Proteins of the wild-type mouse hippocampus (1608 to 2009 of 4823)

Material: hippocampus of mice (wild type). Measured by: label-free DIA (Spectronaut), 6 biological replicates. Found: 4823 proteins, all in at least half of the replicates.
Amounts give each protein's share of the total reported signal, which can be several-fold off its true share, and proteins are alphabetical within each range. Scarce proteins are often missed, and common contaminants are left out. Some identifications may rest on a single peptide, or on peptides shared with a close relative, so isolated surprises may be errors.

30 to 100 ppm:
Aacs
Aarsd1
Abcb8
Abcd3
Abracl
Acaa1a
Acads
Acot9
Acox3
Acsl5
Acss2
Acyp2
Adam10
Adgrb3
Adgrl1
Adi1
Adrm1
Adss1
Agap3
Agpat1
Agpat3
Agrn
Ahsg
Ak2
Akap12
Akap7
Aldh3a2
Ap3s1
Apex1
Api5
Apmap
Appl2
Aprt
Aqp4
Araf
Arfgef2
Arfgef3
Arhgap21
Arhgap23
Arhgap26
Arhgap32
Arhgef12
Arhgef6
Arhgef9
Armc10
Armc8
Arpin
Asah1
Asphd2
Atad1
Atg3
Atp1b3
Bag5
Bckdha
Bcs1l
Birc6
Bola2
Btf3l4
Bzw1
C1qb
C3
Ca4
Cacna2d2
Cacnb3
Cad
Cadps
Calcoco1
Camkk1
Capns1
Capza1
Cbr4
Cbs
Cc2d1a
Ccdc22
Ccdc6
Ccsap
Ccz1
Cdc5l
Celf1
Cep170
Chchd2
Chmp1a
Chmp2a
Ckap4
Clptm1
Cmpk2
Cnp
Cnpy2
Commd9
Cope
Cpd
Cpne2
Cpne3
Cpsf6
Cpt1c
Crtc1
Ctnna1
Dagla
Dapk1
Dcps
Dctn1
Ddah2
Ddx17
Ddx3x
Dgkq
Dhrs4
Diras1
Dmwd
Dnaja4
Dnajb1
Dnajc3
Drg1
Dzank1
Eef1d
Eif2b5
Eif3g
Eif3i
Eif3j1/Eif3j2
Emc2
Emc8
Emd
Eno3
Enpp6
Ensa
Ergic1
Ermn
Erp44
Fam114a2
Fam162a
Fam177a1
Fdxr
Fga
Fgg
Fkbp5
Fnta
Frrs1l
Fsd1l
Fxr2
G3bp1
Gaa
Gabra4
Galk1
Gart
Gatd1
Gba2
Gclm
Gde1
Gfer
Gfm1
Gfod1
Gfus
Gga1
Ggct
Gipc1
Gnai3
Gnl1
Gpc4
Gpr37l1
Gprin3
Gpt
Grb2
Grcc10
Grin1
Grn
Gss
Gstk1
Gstm7
Gtf2i
Gyg1
H2az1/H2az2
Hacd3
Hars1
Hck
Hdac11
Hddc2
Hepacam
Hexa
Hip1r
Hmgcs1
Hmox2
Hnmt
Hnrnpa0
Homer1
Homer2
Hpx
Hsbp1
Ica1
Ilk
Impdh2
Inpp4a
Ipo4
Iqgap2
Iscu
Kctd4
Khdrbs1
Khdrbs3
Kiaa1671
Kif3a
Kif3b
Klhl22
Kpna3
Kpna6
Krt18
Kyat3
Lgi3
Lhpp
Lin7b
Lman2
Lnpep
Lrrc4b
Lrrc59
Lsm3
Lsm4
Lynx1
Lyrm4
M6pr
Macrod1
Macrod2
Man2c1
Map1lc3b
Map2k6
Map7d1
Mapk10
Mblac2
Me2
Mecr
Mff
Micos10
Mpc1
Mpc2
Mras
Mrps22
Mtfp1
Mtfr1l
Mtnd1
Myo6
Naa15
Nans
Nap1l1
Ncoa5
Ndrg2
Ndufa1
Ndufa11
Ndufaf2
Nectin1
Nf1
Nid1
Nit2
Nlgn2
Nme3
Nrdc
Nrp2
Nudcd1
Nudt10/Nudt11
Nup37
Ociad2
Oscp1
Pcbd2
Pdcd10
Pdp1
Pdxdc1
Phyhipl
Pik3r4
Plcd1
Plcg1
Plin3
Plppr2
Plxnb2
Pmpcb
Pnpla8
Ppif
Ppm1f
Ppm1h
Ppp1r1a
Ppp2r5a
Prkaa1
Prkar1b
Prkcb
Prkcd
Prpsap1
Psmd8
Ptges2
Ptgr3
Pycr3
Pygl
Q8C3W1 Uncharacterized protein C1orf198 homolog
Q91V76 Ester hydrolase C11orf54 homolog
Qrich1
Rab11fip2
Rab39b
Rab4a
Rab5b
Rab8b
Rabif
Rap1b
Rasa3
Rbbp4
Rbm14
Rbx1
Rcn2
Rhog
Rlbp1
Rnasek
Rnf14
Rpl14
Rpl17
Rpl18a
Rpl24
Rpl34
Rpl35
Rpn2
Rps15
Rsu1
RtcA
Sart3
Scn1b
Sdcbp
Sdr39u1
Sec13
Sec23ip
Sepsecs
Sestd1
Sez6l
Sf1
Sf3a1
Sf3a3
Sf3b1
Sh3bgrl2
Sik3
Sipa1l3
Slc25a1
Slc25a46
Slc2a13
Slc38a3
Slc4a1
Slc6a7
Slc7a14
Slc9a1
Slc9a6
Smarcc2
Snap29
Snrpa1
Snx15
Snx30
Sorl1
Sphkap
Spon1
Srpk2
Ssb
Stam
Stk39
Stoml2
Stxbp5
Suclg2
Syt12
Syt3
Taco1
Tanc1
Taok1
Tbcd
Thnsl1
Timm10b
Timm8a1
Timm8b
Tmx2
Tmx3
Tmx4
Tnpo2
Tns1
Tom1
Tpm4
Tra2b
Trappc10
Trim46
Trio
Tsfm
Tsg101
Ttll12
Ttr
Ttyh1
Tubal3
Tubg1/Tubg2
Txnrd2
Uba5
Ube2v1
Ube2z
Ube4b
Usp11
Vamp1
Vamp7
Vps28
Vps33b
Vps36
Vps4a
Vps4b
Vti1b
Vwa8
Wdfy3
Wdr54
Wipi2
Wrnip1
Xpo4